## Homo sapiens CLN3 (Battenin)

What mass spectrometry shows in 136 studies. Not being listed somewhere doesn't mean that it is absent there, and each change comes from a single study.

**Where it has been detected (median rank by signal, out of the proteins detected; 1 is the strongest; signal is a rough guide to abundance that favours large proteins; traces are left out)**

- soleus muscle  #560 of 5800 (1 study)
- OV231 cells  #1300 of 7200 (1 study)
- hepatocyte-like cells  #1200 of 3300 (1 study)
- blood  #650 of 950 (1 study)
- skeletal muscle fibers  #1100 of 2400 (1 study)
- mesenchymal stem cells  #1400 of 2700 (1 study)
- hepatic stellate cells  #2100 of 6400 (1 study)
- microglia  #2400 of 7200 (1 study)
- MDA-MB-415 cells  #1900 of 4000 (1 study)
- A549-ACE2 cells (Homo sapiens with Severe acute respiratory syndrome coronavirus 2)  #2400 of 5700 (1 study)
- liver sinusoidal endothelial cells  #2700 of 6800 (1 study)
- A549-ACE2 cells  #2500 of 5700 (1 study)
- neutrophils  #2300 of 5000 (1 study)
- A549-ACE2 cells (Homo sapiens with Severe acute respiratory syndrome-related coronavirus)  #2500 of 5700 (1 study)
- OVCAR-3 cells  #3100 of 7300 (1 study)
- RCC4 cells  #2900 of 6300 (1 study)
- IMR-90 cells  #3200 of 7500 (1 study)
- iPSC-derived retinal pigment epithelium  #3300 of 7600 (1 study)
- A549 cells  #3400 of 7000 (4 studies, 1600 to 6400)
- Huh7 cells  #3500 of 7400 (3 studies, 2000 to 3700)
- monocyte-derived macrophages  #3100 of 5700 (3 studies, 2600 to 4100)
- Huh7 cells (Homo sapiens with SARS coronavirus)  #3300 of 6500 (1 study)
- retinal pigment epithelium  #3500 of 7100 (1 study)
- NCI-H660 cells  #4100 of 9500 (1 study)
- hepatocytes  #3000 of 5100 (1 study)
- Huh7 cells (Homo sapiens with Severe acute respiratory syndrome coronavirus 2)  #3800 of 7600 (1 study)
- MCF-7 cells  #3800 of 7400 (5 studies, 1100 to 5700)
- THP-1 macrophages  #3300 of 5500 (1 study)
- SW1463 cells  #4200 of 8600 (1 study)
- jejunal mucosa  #3600 of 6400 (1 study)
- Huh7 cells (Homo sapiens with MERS coronavirus)  #3700 of 6900 (1 study)
- K562 cells  #4000 of 7700 (5 studies, 3000 to 5000)
- U251 cells  #3400 of 5400 (1 study)
- MDA-MB-231 cells  #4400 of 9300 (2 studies, 3700 to 5100)
- OV81.2 cells  #3900 of 7200 (1 study)
- iPSC-derived neurons  #4100 of 7600 (2 studies, 2800 to 5400)
- prostate cancer organoids  #4000 of 7100 (1 study)
- Ewing sarcoma cells  #4100 of 7300 (1 study)
- iPSC-derived cardiomyocytes  #5100 of 11000 (1 study)
- jejunal enterocytes  #3900 of 6200 (1 study)
- OCI-AML2 cells  #3900 of 6100 (1 study)
- A549 cells (Homo sapiens with Human adenovirus C serotype 5)  #3800 of 5600 (1 study)
- BE(2)-C cells  #4400 of 7400 (1 study)
- DU145 cells  #4100 of 6000 (1 study)
- SK-N-BE(2) cells  #4600 of 7600 (1 study)
- induced hepatocytes  #4000 of 5900 (1 study)
- MV4-11 cells  #4500 of 7400 (1 study)
- HEK293 cells  #4600 of 7600 (8 studies, middle half 3700 to 4900)
- organotypic epidermis  #4300 of 6700 (1 study)
- cultured adipocytes  #4100 of 6000 (1 study)
- HepG2 cells  #4800 of 8200 (3 studies, 3400 to 6400)
- HAP1 cells  #4500 of 7100 (1 study)
- GAMG cells  #4400 of 6600 (1 study)
- peripheral blood mononuclear cells  #4500 of 6600 (1 study)
- induced pluripotent stem cells  #4900 of 7800 (2 studies, 4400 to 5300)
- endothelial colony forming cells  #5100 of 8300 (1 study)
- HEK293T cells  #4800 of 7400 (1 study)
- ARPE-19 cells  #5200 of 8300 (1 study)
- induced neurons  #5000 of 7600 (1 study)
- PC-3 cells  #5400 of 9000 (1 study)
- LM2 cells  #4900 of 7100 (1 study)
- HMy2.C1R cells  #5200 of 7700 (1 study)
- cardiac endothelial cells  #5400 of 8400 (1 study)
- aortic endothelial cells  #5500 of 8600 (1 study)
- LNCaP cells  #5600 of 8800 (1 study)
- PSN1 cells  #5600 of 8900 (1 study)
- HUVEC  #5700 of 8900 (2 studies, 5400 to 6100)
- 293T cells (Homo sapiens with Severe acute respiratory syndrome coronavirus 2)  #5300 of 7600 (1 study)
- kidney endothelial cells  #5600 of 8500 (1 study)
- liver endothelial cells  #5700 of 8400 (1 study)
- blood outgrowth endothelial cells  #5700 of 8300 (1 study)
- lung endothelial cells  #5800 of 8500 (1 study)
- brain endothelial cells  #5800 of 8500 (1 study)
- lentoid bodies  #5900 of 8700 (1 study)
- T-REx-293 cells  #6000 of 8900 (1 study)
- iPSC-derived macrophages  #6200 of 9100 (1 study)
- ovarian tumor  #6200 of 8900 (1 study)

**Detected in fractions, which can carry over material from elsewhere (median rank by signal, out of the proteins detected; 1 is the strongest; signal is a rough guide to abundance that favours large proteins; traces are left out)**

- A549 cells, late endosomes (Homo sapiens with Influenza A virus)  #420 of 7200 (1 study)
- HT-1197 cells, amyloid fraction  #280 of 1500 (1 study)
- SK-N-BE(2)-C cells, plasma membrane  #650 of 4900 (1 study)
- SK-N-AS cells, plasma membrane  #620 of 4400 (1 study)
- ARPE-19 cells, late endosomes  #460 of 2400 (1 study)
- NGP cells, plasma membrane  #840 of 5500 (1 study)
- HepG2 cells, mitochondria  #470 of 1700 (1 study)
- HEK293T cells, lysosomes  #800 of 2700 (1 study)
- NLF cells, plasma membrane  #1000 of 4300 (1 study)
- A549 cells, early endosomes (Homo sapiens with Influenza A virus)  #1600 of 7400 (1 study)
- NBL-S cells, plasma membrane  #1300 of 4800 (1 study)

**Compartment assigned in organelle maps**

- Golgi apparatus, including endosome and lysosome  MCF7 cells, U251 cells
- lysosome  HEK293 cells, iNeurons
- endoplasmic reticulum  SGBS adipocytes

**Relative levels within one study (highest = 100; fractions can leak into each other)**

- biliary tract cancer cell lines 100, central nervous system cancer cell lines 58, autonomic ganglia cancer cell lines 57, kidney cancer cell lines 51, down to haematopoietic and lymphoid cancer cell lines 18
- HCC1419 cells 100, SUM149PT cells 83, T47D cells 36, MCF7 cells 31, down to HCC38 cells 17
- BT-549 cells 100, MDA-MB-453 cells 68, HCC2157 cells 50, MDA-MB-468 cells 36, down to HCC1937 cells 26
- COG-LL-355h cells 100, COG-LL-394h cells 93, CCRF-HSB-2 cells 74, BE-13 cells 72, down to Jurkat cells 25
- CAL-33 cells 100, SK-N-AS cells 43, Jurkat cells 21, HEK293T cells 16
- fractions of MDA-MB-231 cells: small extracellular vesicles 100, blebbisomes 62, large extracellular vesicles 54, motile vesicles 35

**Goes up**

- gefitinib (48 h) vs untreated, both with control siRNA [human A431 epidermoid carcinoma cells]: 1.3× (n=3)
- term vs second trimester gestation [extracellular vesicles isolated from human amniotic fluid]: 4.1× (n=6)
- Torin plus ATR inhibitor vs Torin alone [cultured human cells (FamC set)]: 2× (n=4)
- conversion into adipocyte-like cells vs non-converted fibroblasts [normal human dermal fibroblasts cultured in vitro]: 5.1× (n=6)
- embryoid body differentiation vs undifferentiated stem cells [embryoid bodies differentiated from human H9 embryonic stem cells vs human H9 embryonic stem cells]: 1.3× (n=3)
- embryoid body differentiation vs undifferentiated stem cells [embryoid bodies differentiated from human HS980 embryonic stem cells vs human HS980 embryonic stem cells]: 1.7× (n=3)
- doxycycline-induced EWSR1-ERG knockdown vs untreated [human EW-3 Ewing sarcoma cells with doxycycline-inducible EWSR1-ERG shRNA]: 1.5× (n=3)
- doxycycline-induced EWSR1-FLI1 knockdown vs untreated [human EW-7 Ewing sarcoma cells with doxycycline-inducible EWSR1-FLI1 shRNA]: 1.7× (n=3)
- YRDC knockdown vs control knockdown, both in high threonine medium [human GSC456 glioblastoma stem cells]: 1.4× (n=4)
- gefitinib-resistant HCC827/GR vs parental HCC827 [human HCC827 lung adenocarcinoma cells]: 1.8× (n=3)
- ATPAF1, ATPAF2 and FMC1 triple knockout vs wild type [mitoplasts from human HEK293 cells]: 1.7× (n=2)
- 14 days on 3D PDMS scaffolds vs day 0 [CD34-positive hematopoietic stem cells from mobilized peripheral blood of healthy donors, expanded in vitro]: 2.3× (n=4)
- HCMV infection (72 h) vs mock, in wild-type cells [human HFF-1 foreskin fibroblasts]: 3× (n=4)
- vaccinia virus infection (18 h) vs mock [human HFFF-TERT fibroblasts, cell-surface glycoprotein enrichment]: 5.7× (n=2)
- Torin2 (24 h) vs DMSO [human HMC3 microglial cells]: 2.7× (n=3)
- PHD2 and GSTP1 double knockout vs control [human HT29 colorectal cancer cells]: 1.7× (n=3)
- 10 mM FAC vs untreated [human Huh7 hepatoma cells]: 1.5× (n=4)
- DMAG-17 (3 days) vs untreated [proliferative early-passage human IMR90 lung fibroblasts]: 1.5× (n=3)
- induced hepatocytes vs iPSCs, both control [induced hepatocytes differentiated from human iPSCs in culture vs human induced pluripotent stem cells]: 1.6× (n=5)
- day 1 vs day 0 of neuronal differentiation [H9 human embryonic stem cells differentiating into induced neurons by NGN2 induction]: 1.7× (n=2)
- day 2 vs day 0 of neuronal differentiation [H9 human embryonic stem cells differentiating into induced neurons by NGN2 induction]: 2.5× (n=2)
- day 4 vs day 0 of neuronal differentiation [H9 human embryonic stem cells differentiating into induced neurons by NGN2 induction]: 2.5× (n=2)
- day 6 vs day 0 of neuronal differentiation [H9 human embryonic stem cells differentiating into induced neurons by NGN2 induction]: 2.7× (n=2)
- day 12 vs day 0 of neuronal differentiation [H9 human embryonic stem cells differentiating into induced neurons by NGN2 induction]: 1.6× (n=2)
- day 7 of neuronal induction vs undifferentiated iPSCs [human iPSC-derived cells carrying doxycycline-inducible NGN2, cultured feeder-free]: 2.4× (n=3)
- day 14 of neuronal induction vs undifferentiated iPSCs [human iPSC-derived cells carrying doxycycline-inducible NGN2, cultured feeder-free]: 2.9× (n=3)
- day 17 of differentiation vs day 0 [human induced pluripotent stem cells differentiated into keratinocytes in culture]: 2.7× (n=5)
- day 4 of differentiation vs day 0 iPSCs [human Ff-I01 iPSCs differentiated into hepatocyte-like cells in 2D culture]: 2.4× (n=2)
- day 7 of differentiation vs day 0 iPSCs [human Ff-I01 iPSCs differentiated into hepatocyte-like cells in 2D culture]: 4.2× (n=3)
- day 9 of differentiation vs day 0 iPSCs [human Ff-I01 iPSCs differentiated into hepatocyte-like cells in 2D culture]: 4.5× (n=3)
- day 11 of differentiation vs day 0 iPSCs [human Ff-I01 iPSCs differentiated into hepatocyte-like cells in 2D culture]: 4× (n=3); this study has 2 more such comparisons
- basal-out suspension culture vs Matrigel culture, both in differentiation medium for 6 days [human jejunal enteroids derived from adult stem cells]: 3.4× (n=4)
- MYLIP knockdown vs non-targeting control [lysosomes isolated by Lyso-IP from human K562 CRISPRi cells (total lysosomal extract)]: 1.6× (n=3)
- hepatocellular carcinoma tumor vs adjacent non-tumorous liver [immune cell-depleted cell pellets (tumor, hepatocyte and stromal cells) from liver tissue of patients with hepatocellular carcinoma]: 2.3× (n=29)
- 10 nM R1881 vs ethanol vehicle [human LNCaP cells grown in charcoal-stripped serum medium]: 2.3× (n=3)
- compound T (48 h) vs DMSO [human LNCaP cells]: 1.7× (n=3)
- DOT1L inhibitor plus EZH2 inhibitor vs DMSO [human OCI-Ly18 diffuse large B cell lymphoma cells]: 1.6× (n=4)
- doxycycline-induced CDS2 knockout vs DMSO vehicle [human OMM2.5 uveal melanoma cells expressing Cas9 with a doxycycline-inducible CDS2 sgRNA]: 1.4× (n=3)
- RMC-7977 (168 h) vs DMSO [human PANC-1 pancreatic cancer cells]: 2.7× (n=3)
- sotorasib plus JWJ-01-306 vs sotorasib alone (3 days) [human pancreatic ductal adenocarcinoma cells]: 1.7× (n=3)
- sotorasib plus JWJ-01-306 vs sotorasib alone (5 days) [human pancreatic ductal adenocarcinoma cells]: 2.3× (n=3)
- signet ring carcinoma cells vs non-cancerous epithelial cells [laser-microdissected cells from formalin-fixed prostate tissue of a patient with signet ring cell carcinoma]: 6.8× (n=3)
- differentiation for 10 days vs undifferentiated, wild type [human SH-SY5Y neuroblastoma cells]: 3.3× (n=3)
- DOT1L inhibitor plus EZH2 inhibitor vs DMSO [human SU-DHL-6 diffuse large B cell lymphoma cells]: 1.6× (n=4)
- PMA-differentiated M0 macrophages vs undifferentiated THP-1 monocytes [PMA-differentiated human THP-1 macrophages vs human THP-1 cells]: 4.7× (n=3)

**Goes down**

- 22Rv1 prostate cancer cells vs benign RWPE-1 cells, both in MEM [human 22Rv1 prostate cancer cells vs human RWPE-1 benign prostate epithelial cells]: 1.5× (n=3)
- SARS-CoV-2 infection vs mock [primary human brain astrocytes cultured from healthy cortical tissue]: 1.8× (n=3)
- HIV-1 and SARS-CoV-2 co-infection vs mock [primary human brain astrocytes cultured from healthy cortical tissue]: 1.5× (n=3)
- TNFa-mix vs untreated [human Caco-2 cells]: 2.9× (n=6)
- Plasmax vs DMEM culture medium [human CRL-1620 brain cancer cells]: quantified only in DMEM (n=3)
- BI03058451 (1 µM, 24 h) vs DMSO [human HEK293 cells]: 1.6× (n=3)
- cycloheximide (100 µg/ml, 24 h) vs DMSO [human HEK293 cells]: 1.4× (n=3)
- CC-885 (1 µM, 24 h) vs DMSO [human HEK293 cells]: 1.4× (n=3)
- COX6B1 knockout vs wild type [human HEK293 cells]: 1.8× (n=3)
- ATP5F1B knockout vs wild type [human HEK293 cells]: 1.5× (n=3)
- HNF4A DNA-binding domain deletion vs wild type, at day 9 [hepatic progenitor cells (day 9 of differentiation) derived from human embryonic stem cells]: 1.5× (n=4)
- HNF4A SUMO consensus motif mutant (K365R, D367A) vs wild type, at day 9 [hepatic progenitor cells (day 9 of differentiation) derived from human embryonic stem cells]: 1.6× (n=4)
- HNF4A DNA-binding domain deletion vs wild type, at day 16 [immature hepatocytes (day 16 of differentiation) derived from human embryonic stem cells]: 4.6× (n=4)
- Zika virus infection vs mock, in empty-vector control cells [human Huh7.5 hepatoma cells transduced with lentivirus]: quantified only in control mock (n=4)
- TGF-β for 48 h (samples labelled tgfb_2ug) vs untreated [primary human kidney proximal tubular epithelial cells (hTECs) expanded in culture]: 1.3× (n=3)
- LNCaP prostate cancer cells vs benign RWPE-1 cells, both in MEM [human LNCaP prostate cancer cells vs human RWPE-1 benign prostate epithelial cells]: 2.5× (n=3)
- squamous cell carcinoma vs adenocarcinoma [early-stage non-small cell lung cancer tumours]: 1.3× (n=32)
- large cell neuroendocrine carcinoma vs adenocarcinoma [early-stage non-small cell lung cancer tumours]: 1.4× (n=10)
- JNJ-64619178 plus indisulam (96 h) vs DMSO [human PSN1 pancreatic cancer cells]: 1.7× (n=8)
- doxycycline-induced EWSR1-FLI1 knockdown vs untreated [human RD-ES Ewing sarcoma cells with doxycycline-inducible EWSR1-FLI1 shRNA]: 3.3× (n=3)
- 12 h after enzymatic dissociation vs undissociated monolayer [human induced pluripotent stem cell-derived retinal pigment epithelium monolayers]: 1.7× (n=3)
- 48 h after enzymatic dissociation vs undissociated monolayer [human induced pluripotent stem cell-derived retinal pigment epithelium monolayers]: 2.1× (n=3)
- acidic pH 6.4 vs pH 7.4, both in hypoxia [human SW1222 colorectal cancer cells]: 2.5× (n=3)

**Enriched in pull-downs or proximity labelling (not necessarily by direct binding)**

- CLN3-HA pull-down in complete medium vs control pull-down [anti-HA immunoprecipitates from human ARPE19 cells with doxycycline-inducible CLN3-HA]: quantified only in CLN3 basal (n=3)
- CLN3-HA pull-down under starvation vs control pull-down [anti-HA immunoprecipitates from human ARPE19 cells with doxycycline-inducible CLN3-HA]: quantified only in CLN3 starved (n=3)
- XO44 probe vs no probe [XO44 kinase-probe pull-downs from human HEK293T cells]: quantified only in probe only (n=2)
- wild-type envelope pull-down vs control pull-down [anti-FLAG pull-downs from human Huh7 cells expressing FLAG-tagged dengue virus envelope protein]: quantified only in Huh7 WT E (n=3)
- E273T envelope pull-down vs control pull-down [anti-FLAG pull-downs from human Huh7 cells expressing FLAG-tagged dengue virus envelope protein]: quantified only in Huh7 E273T (n=3)
- StcE E447D pull-down vs unenriched lysate [StcE E447D mucin pull-downs from human SK-BR-3 breast cancer cell lysate vs human SK-BR-3 breast cancer cell lysate]: 13× (n=3)

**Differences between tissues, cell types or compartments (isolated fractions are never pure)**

- late vs early endosomes, infected without amphotericin B [Homo sapiens A549 cells]: 5.8× higher (n=3)
- nucleus vs cytosol, resting cells [Homo sapiens CD4+ T cells]: 3.3× higher (n=3)
- membrane/organelle fraction vs cytosol, resting cells [Homo sapiens CD4+ T cells]: 3× higher (n=3)
- hepatic stellate cells vs hepatocytes [Homo sapiens]: 2.7× higher (n=3)
- MoVes vs small EVs [extracellular vesicles from human MDA-MB-231 breast cancer cells]: 2.8× lower (n=3)

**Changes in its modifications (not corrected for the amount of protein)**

- S12 phosphorylation (Q13286): 10% serum (10 min) vs untreated [human DLD-1 cells]: 1.5× higher (n=4)
- S12 phosphorylation (Q13286): cisplatin for 24 h vs untreated, V5 control cells [human OVCAR5 ovarian cancer cells]: 2.7× higher (n=4)
- S12 phosphorylation (Q13286): DYRK1A(WT)-SFB overexpression vs parental [human RPE-1 retinal pigment epithelial cells]: 1.3× higher (n=4)
- S12 phosphorylation (Q13286): kinase-dead DYRK1A(K188R)-SFB vs wild-type DYRK1A-SFB overexpression [human RPE-1 retinal pigment epithelial cells]: 1.4× lower (n=4)
- S12 phosphorylation (Q13286): 2 µM rosiglitazone vs solvent control [differentiated human SGBS adipocytes at day 12]: 1.7× lower (n=4)
- S12 phosphorylation (Q13286): differentiated adipocytes (solvent) vs preadipocytes [differentiated human SGBS adipocytes at day 12 vs human SGBS preadipocytes]: 5.5× higher (n=4)
- S12 phosphorylation (Q13286): LB-100 (4 µM, 12 h) vs untreated [human SW-480 colorectal adenocarcinoma cells]: 1.7× lower (n=4)
- S14 phosphorylation (Q13286): cisplatin for 24 h vs untreated, V5 control cells [human OVCAR5 ovarian cancer cells]: 5.1× higher (n=4)
- S14 phosphorylation (Q13286): DYRK1B-SFB overexpression (doxycycline, 36 h) vs DYRK1B control line [human RPE1 epithelial cells]: 1.5× lower (n=2)
- S14 phosphorylation (Q13286): DYRK1A(WT)-SFB overexpression vs parental [human RPE-1 retinal pigment epithelial cells]: 1.5× higher (n=4)
- S14 phosphorylation (Q13286): kinase-dead DYRK1A(K188R)-SFB vs wild-type DYRK1A-SFB overexpression [human RPE-1 retinal pigment epithelial cells]: 1.8× lower (n=4)
- T19 phosphorylation (Q13286): USP7 inhibitor (2 h) vs untreated [human retinal pigment epithelial cells]: 1.4× lower (n=3)
- T19 phosphorylation (Q13286): okadaic acid vs untreated [human retinal pigment epithelial cells]: 1.3× lower (n=3)
- T19 phosphorylation (Q13286): DYRK1A(WT)-SFB overexpression vs parental [human RPE-1 retinal pigment epithelial cells]: 1.8× higher (n=4)
- T19 phosphorylation (Q13286): kinase-dead DYRK1A(K188R)-SFB vs wild-type DYRK1A-SFB overexpression [human RPE-1 retinal pigment epithelial cells]: 2× lower (n=4)